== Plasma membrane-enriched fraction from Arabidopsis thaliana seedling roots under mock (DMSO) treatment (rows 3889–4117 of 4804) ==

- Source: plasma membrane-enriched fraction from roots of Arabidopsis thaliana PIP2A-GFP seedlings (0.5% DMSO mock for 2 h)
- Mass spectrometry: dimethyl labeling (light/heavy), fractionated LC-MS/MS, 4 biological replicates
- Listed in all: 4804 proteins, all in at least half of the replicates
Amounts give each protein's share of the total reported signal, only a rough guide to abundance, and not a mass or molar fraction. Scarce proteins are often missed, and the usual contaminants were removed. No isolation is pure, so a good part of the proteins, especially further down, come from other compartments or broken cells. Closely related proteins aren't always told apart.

- SECE1 Preprotein translocase subunit SECE1	2 ppm
- At5g49945 Uncharacterized protein At5g49945	2 ppm
- At1g73240 Nucleoporin protein Ndc1-Nup protein	2 ppm
- ORP1C Oxysterol-binding protein-related protein 1C	2 ppm
- HTD1 Protein HEAT STRESS TOLERANT DWD 1	2 ppm
- At3g53010 Domain of unknown function (DUF303)	2 ppm
- CXE18 Probable carboxylesterase 18	2 ppm
- AT4G22517 Bifunctional inhibitor/lipid-transfer protein/seed storage 2S albumin superfamily protein	2 ppm
- PFK5 ATP-dependent 6-phosphofructokinase 5, chloroplastic	2 ppm
- YLMG1-1/YLMG1-2 YlmG homolog protein 1-1, chloroplastic	2 ppm
- DTX5 Protein DETOXIFICATION 5	2 ppm
- FPP6 Filament-like plant protein 6	2 ppm
- KAI2 Probable esterase KAI2	2 ppm
- AT4G08690 Sec14p-like phosphatidylinositol transfer family protein	1.9 ppm
- VIII-1 Myosin-1	1.9 ppm
- GER1 GDP-L-fucose synthase 1	1.9 ppm
- At4g06536 SPla/RYanodine receptor (SPRY) domain-containing protein	1.9 ppm
- AT3G23530 Cyclopropane-fatty-acyl-phospholipid synthase	1.9 ppm
- KEA1 K(+) efflux antiporter 1, chloroplastic	1.9 ppm
- At2g43620 Endochitinase At2g43620	1.9 ppm
- At2g03820 nonsense-mediated mRNA decay NMD3 family protein	1.9 ppm
- WIP3 WPP domain-interacting protein 3	1.9 ppm
- PHIP1 Phragmoplastin interacting protein 1	1.9 ppm
- At5g61330 rRNA processing protein-related	1.9 ppm
- PMEI9 Pectinesterase inhibitor 9	1.9 ppm
- PRP40A Pre-mRNA-processing protein 40A	1.9 ppm
- AT2G29540.2 RNApolymerase 14 kDa subunit	1.9 ppm
- TIM22-3 Mitochondrial import inner membrane translocase subunit TIM22-3	1.9 ppm
- At1g56190 Phosphoglycerate kinase 2, chloroplastic	1.9 ppm
- TAR3 Tryptophan aminotransferase-related protein 3	1.9 ppm
- At5g47940 unknown protein	1.9 ppm
- SWI3C SWI/SNF complex subunit SWI3C	1.9 ppm
- At2g04850 Cytochrome b561 and DOMON domain-containing protein At2g04850	1.9 ppm
- RBCS-1B Ribulose bisphosphate carboxylase small subunit 1B, chloroplastic	1.9 ppm
- NUP107 Nuclear pore complex protein NUP107	1.9 ppm
- At5g15880 unknown protein	1.9 ppm
- GSTU20 Glutathione S-transferase U20	1.9 ppm
- BETAC-AD Beta-adaptin-like protein C	1.9 ppm
- At4g32680 unknown protein	1.9 ppm
- At2g04305 Magnesium transporter CorA-like family protein	1.8 ppm
- RPN1B 26S proteasome non-ATPase regulatory subunit 2 homolog B	1.8 ppm
- At5g02560 Probable histone H2A.4	1.8 ppm
- CML38 Calcium-binding protein CML38	1.8 ppm
- At4g33640 Costars family protein At4g33640	1.8 ppm
- At3g15680 Ran BP2/NZF zinc finger-like superfamily protein	1.8 ppm
- GDCST Aminomethyltransferase, mitochondrial	1.8 ppm
- BGAL10 Beta-galactosidase 10	1.8 ppm
- CPN10 10 kDa chaperonin, mitochondrial	1.8 ppm
- At1g60730 Probable aldo-keto reductase 5	1.8 ppm
- At4g24100 Protein kinase superfamily protein	1.8 ppm
- PUMP2 Mitochondrial uncoupling protein 2	1.8 ppm
- DMP6 Protein DMP6	1.8 ppm
- VPS54 Vacuolar protein sorting-associated protein 54, chloroplastic	1.8 ppm
- FEI2 LRR receptor-like serine/threonine-protein kinase FEI 2	1.8 ppm
- CYP79F2 Hexahomomethionine N-hydroxylase	1.8 ppm
- At1g64385 unknown protein	1.8 ppm
- ycf2-A Protein Ycf2	1.8 ppm
- At4g24340 Phosphorylase superfamily protein	1.8 ppm
- AVT6B Amino acid transporter AVT6B	1.8 ppm
- PERK14 Proline-rich receptor-like protein kinase PERK14	1.8 ppm
- At1g42440 FUNCTIONS IN: molecular_function unknown	1.8 ppm
- MO2 Monooxygenase 2	1.7 ppm
- PAPP5 Serine/threonine-protein phosphatase 5	1.7 ppm
- At5g49580 Chaperone DnaJ-domain superfamily protein	1.7 ppm
- At1g73160 UDP-Glycosyltransferase superfamily protein	1.7 ppm
- At1g27470 transducin family protein / WD-40 repeat family protein	1.7 ppm
- At4g22300 Probable carboxylesterase SOBER1-like	1.7 ppm
- ABCC13 ABC transporter C family member 13	1.7 ppm
- ANN3 Annexin D3	1.7 ppm
- P58IPK DnaJ protein P58IPK homolog	1.7 ppm
- AT5G55125 Ribosomal protein L31	1.7 ppm
- LKHA4 Leucine aminopeptidase	1.7 ppm
- ARL8A ADP-ribosylation factor-like protein 8a	1.7 ppm
- At5g66560 BTB/POZ domain-containing protein At5g66560	1.7 ppm
- AGD5 ADP-ribosylation factor GTPase-activating protein AGD5	1.7 ppm
- At2g42950 Magnesium transporter CorA-like family protein	1.7 ppm
- AT5G54870.1 unknown protein	1.7 ppm
- RZ1B Glycine-rich RNA-binding protein RZ1B	1.7 ppm
- At5g57500 Galactosyltransferase family protein	1.7 ppm
- OTU2 OVARIAN TUMOR DOMAIN-containing deubiquitinating enzyme 2	1.7 ppm
- At2g15220 Plant basic secretory protein (BSP) family protein	1.7 ppm
- At3g19950 E3 ubiquitin-protein ligase RING1-like	1.7 ppm
- BIO2 Biotin synthase, mitochondrial	1.7 ppm
- AT2G31060 elongation factor family protein	1.7 ppm
- PPC6-6 Probable protein phosphatase 2C 1	1.7 ppm
- CLPX3 CLP protease regulatory subunit CLPX3, mitochondrial	1.7 ppm
- EMB1796 Pentatricopeptide repeat-containing protein At3g49240, mitochondrial	1.7 ppm
- ENO1 Enolase 1, chloroplastic	1.7 ppm
- At5g18550 Zinc finger CCCH domain-containing protein 58	1.6 ppm
- AT1G65540.1 LETM1-like protein	1.6 ppm
- AGD14 Probable ADP-ribosylation factor GTPase-activating protein AGD14	1.6 ppm
- AT3G56130 biotin/lipoyl attachment domain-containing protein	1.6 ppm
- At1g19710 UDP-Glycosyltransferase superfamily protein	1.6 ppm
- At5g35370 G-type lectin S-receptor-like serine/threonine-protein kinase At5g35370	1.6 ppm
- NPF4.4 Protein NRT1/ PTR FAMILY 4.4	1.6 ppm
- At3g06170 Serinc-domain containing serine and sphingolipid biosynthesis protein	1.6 ppm
- EXPA7 Expansin-A7	1.6 ppm
- GSTT1/GSTT3 Glutathione S-transferase T1	1.6 ppm
- ACBP2 Acyl-CoA-binding domain-containing protein 2	1.6 ppm
- MTPC1 Metal tolerance protein C1	1.6 ppm
- ASIL2 Trihelix transcription factor ASIL2	1.6 ppm
- PGM Phosphoglycerate mutase-like protein	1.6 ppm
- AT2G21270 ubiquitin fusion degradation 1	1.6 ppm
- At5g38640 NagB/RpiA/CoA transferase-like superfamily protein	1.6 ppm
- At5g19485 transferases	1.6 ppm
- At2g37460 WAT1-related protein At2g37460	1.6 ppm
- MTM1 Phosphatidylinositol-3-phosphatase myotubularin-1	1.6 ppm
- At1g74010 Calcium-dependent phosphotriesterase superfamily protein	1.6 ppm
- SRP19 Signal recognition particle 19 kDa protein	1.6 ppm
- At4g17560/At5g47190 Large ribosomal subunit protein bL19cz	1.6 ppm
- SPDSYN1 Spermidine synthase 1	1.6 ppm
- At1g47380 Probable protein phosphatase 2C 12	1.6 ppm
- At2g38710 Uncharacterized protein At2g38710	1.6 ppm
- OASC/OASB Cysteine synthase, mitochondrial	1.6 ppm
- At1g06470 Probable sugar phosphate/phosphate translocator At1g06470	1.6 ppm
- AT4G14650.1 unknown protein	1.6 ppm
- TTL Uric acid degradation bifunctional protein TTL	1.6 ppm
- At4g22505 Bifunctional inhibitor/lipid-transfer protein/seed storage 2S albumin superfamily protein	1.6 ppm
- SRF1 Protein STRUBBELIG-RECEPTOR FAMILY 1	1.6 ppm
- TOM3 Tobamovirus multiplication protein 3	1.6 ppm
- FREE1 Protein FREE1	1.5 ppm
- AT4G25315 Expressed protein	1.5 ppm
- GAPB Glyceraldehyde-3-phosphate dehydrogenase GAPB, chloroplastic	1.5 ppm
- At4g01870 tolB protein-related	1.5 ppm
- GLU2 Ferredoxin-dependent glutamate synthase 2, chloroplastic	1.5 ppm
- AT3G01860 unknown protein	1.5 ppm
- AT1G75170 Sec14p-like phosphatidylinositol transfer family protein	1.5 ppm
- AT1G69510 cAMP-regulated phosphoprotein 19-related protein	1.5 ppm
- RFS2 Probable galactinol--sucrose galactosyltransferase 2	1.5 ppm
- PK Pyridoxal kinase	1.5 ppm
- At4g30060 Core-2/I-branching beta-1,6-N-acetylglucosaminyltransferase family protein	1.5 ppm
- RWA2 Protein REDUCED WALL ACETYLATION 2	1.5 ppm
- At3g56460 GroES-like zinc-binding alcohol dehydrogenase family protein	1.5 ppm
- PAT20 Probable protein S-acyltransferase 20	1.5 ppm
- At1g27850 unknown protein	1.5 ppm
- TNO1 Trans-Golgi network-localized SYP41-interacting protein 1	1.5 ppm
- NAT2 Nucleobase-ascorbate transporter 2	1.5 ppm
- At3g03610 ELMO/CED-12 family protein	1.5 ppm
- ABCI20 ABC transporter I family member 20	1.5 ppm
- GG1 Guanine nucleotide-binding protein subunit gamma 1	1.5 ppm
- CCMH Cytochrome c-type biogenesis CcmH-like mitochondrial protein	1.5 ppm
- At2g35920 DExH-box ATP-dependent RNA helicase DExH1	1.5 ppm
- OSCA1.4 Hyperosmolality-gated Ca2+ permeable channel 1.4	1.5 ppm
- MCTP14 Multiple C2 domain and transmembrane region protein 14	1.5 ppm
- At4g03415 Probable protein phosphatase 2C 52	1.5 ppm
- At3g55020 Ypt/Rab-GAP domain of gyp1p superfamily protein	1.5 ppm
- TBL21 Protein trichome birefringence-like 21	1.5 ppm
- ATJ6 Chaperone protein dnaJ 6	1.5 ppm
- At5g10050 NAD(P)-binding Rossmann-fold superfamily protein	1.5 ppm
- HEXO3 Beta-hexosaminidase 3	1.5 ppm
- AT5G64250 Aldolase-type TIM barrel family protein	1.5 ppm
- ALB4 ALBINO3-like protein 1, chloroplastic	1.5 ppm
- FAD7 sn-2 acyl-lipid omega-3 desaturase (ferredoxin), chloroplastic	1.5 ppm
- PRXIIC/PRXIID Peroxiredoxin-2C	1.5 ppm
- At5g08300/At5g23250 Succinate--CoA ligase [ADP-forming] subunit alpha-1, mitochondrial	1.5 ppm
- HIPP39 Heavy metal-associated isoprenylated plant protein 39	1.5 ppm
- UGT80B1 Sterol 3-beta-glucosyltransferase UGT80B1	1.5 ppm
- At1g79630 Probable protein phosphatase 2C 18	1.4 ppm
- ALMT3 Putative aluminum-activated malate transporter 3	1.4 ppm
- At1g34300 G-type lectin S-receptor-like serine/threonine-protein kinase At1g34300	1.4 ppm
- RGLG4 E3 ubiquitin-protein ligase RGLG4	1.4 ppm
- DFC Protein DOWNSTREAM OF FLC	1.4 ppm
- VPS29 Vacuolar protein sorting-associated protein 29	1.4 ppm
- ER-ANT1 ADP,ATP carrier protein ER-ANT1	1.4 ppm
- At1g27200 Glycosyltransferase family 92 protein At1g27200	1.4 ppm
- SPT6 Transcription elongation factor SPT6 homolog	1.4 ppm
- POD1 Protein POLLEN DEFECTIVE IN GUIDANCE 1	1.4 ppm
- ndhU NAD(P)H-quinone oxidoreductase subunit U, chloroplastic	1.4 ppm
- DDL FHA domain-containing protein DDL	1.4 ppm
- AT2G16940 Splicing factor, CC1-like	1.4 ppm
- At4g17550 Putative glycerol-3-phosphate transporter 4	1.4 ppm
- RH6 DEAD-box ATP-dependent RNA helicase 6	1.4 ppm
- AT4G09630.1 Protein of unknown function (DUF616)	1.4 ppm
- PUX2 Plant UBX domain-containing protein 2	1.4 ppm
- At2g23520 Pyridoxal phosphate (PLP)-dependent transferases superfamily protein	1.4 ppm
- AT5G57070.1 hydroxyproline-rich glycoprotein family protein	1.4 ppm
- KIN14B Kinesin-like protein KIN-14B	1.4 ppm
- CYP71B11 Cytochrome P450 71B11	1.4 ppm
- XLG3 Extra-large guanine nucleotide-binding protein 3	1.4 ppm
- EFTS Elongation factor Ts, mitochondrial	1.4 ppm
- ADF8 Actin-depolymerizing factor 8	1.4 ppm
- AT5G43310.4 COP1-interacting protein-related	1.4 ppm
- RRP6L2 Protein RRP6-like 2	1.4 ppm
- At1g05650 Pectin lyase-like superfamily protein	1.4 ppm
- NQR NADPH:quinone oxidoreductase	1.4 ppm
- ARP5 Actin-related protein 5	1.4 ppm
- AAE7 Acetate/butyrate--CoA ligase AAE7, peroxisomal	1.4 ppm
- PAP10 Purple acid phosphatase 10	1.4 ppm
- NUP93B Nuclear pore complex protein NUP93B	1.4 ppm
- RPI3 Probable ribose-5-phosphate isomerase 3, chloroplastic	1.4 ppm
- AT3G57340 Heat shock protein DnaJ, N-terminal with domain of unknown function (DUF1977)	1.4 ppm
- IGMT4/IGMT2/IGMT3/… Indole glucosinolate O-methyltransferase 4	1.4 ppm
- VPS11 Vacuolar protein-sorting-associated protein 11 homolog	1.4 ppm
- RDM16 Protein RDM16	1.4 ppm
- PPA6 Soluble inorganic pyrophosphatase 6, chloroplastic	1.4 ppm
- At1g64500 Glutaredoxin family protein	1.4 ppm
- TOUSLED Serine/threonine-protein kinase TOUSLED	1.4 ppm
- IMPA6 Importin subunit alpha-6	1.4 ppm
- RPS4 Small ribosomal subunit protein uS4m	1.4 ppm
- RIPK Serine/threonine-protein kinase RIPK	1.4 ppm
- At1g24360 3-oxoacyl-[acyl-carrier-protein] reductase, chloroplastic	1.3 ppm
- IREH1 Probable serine/threonine protein kinase IREH1	1.3 ppm
- At5g15680 ARM repeat superfamily protein	1.3 ppm
- AT1G54090.1 exocyst subunit exo70 family protein D2	1.3 ppm
- AAO2 Indole-3-acetaldehyde oxidase	1.3 ppm
- AAE18 Probable acyl-activating enzyme 18, peroxisomal	1.3 ppm
- CHLP Geranylgeranyl diphosphate reductase, chloroplastic	1.3 ppm
- VPS35A Vacuolar protein sorting-associated protein 35A	1.3 ppm
- RFS6 Probable galactinol--sucrose galactosyltransferase 6	1.3 ppm
- AHP3 Histidine-containing phosphotransfer protein 3	1.3 ppm
- AT4G17420.2 Tryptophan RNA-binding attenuator protein-like	1.3 ppm
- LIP1 Small GTPase LIP1	1.3 ppm
- AT3G56210 ARM repeat superfamily protein	1.3 ppm
- CEPR1 Receptor protein-tyrosine kinase CEPR1	1.3 ppm
- At4g16260 Probable glucan endo-1,3-beta-glucosidase At4g16260	1.3 ppm
- SIK1 Serine/threonine-protein kinase 1	1.3 ppm
- AT1G17130 Family of unknown function (DUF572)	1.3 ppm
- ABCC7 ABC transporter C family member 7	1.3 ppm
- At3g21340 Receptor-like protein kinase At3g21340	1.3 ppm
- At1g65010 Putative WEB family protein At1g65010, chloroplastic	1.3 ppm
- At4g09750 NAD(P)-binding Rossmann-fold superfamily protein	1.3 ppm
- AT1G29120 Hydrolase-like protein family	1.3 ppm
- HSP17.4A/HSP17.6B/HSP17.6C/… 17.4 kDa class I heat shock protein	1.3 ppm
- ATM Serine/threonine-protein kinase ATM	1.3 ppm
- NIT2 Nitrilase 2	1.3 ppm
- RUS2 Protein root UVB sensitive 2, chloroplastic	1.3 ppm
- CESA4 Cellulose synthase A catalytic subunit 4 [UDP-forming]	1.3 ppm
- At1g28350 Tyrosine--tRNA ligase 2, cytoplasmic	1.3 ppm
- At4g31210 DNA topoisomerase, type IA, core	1.3 ppm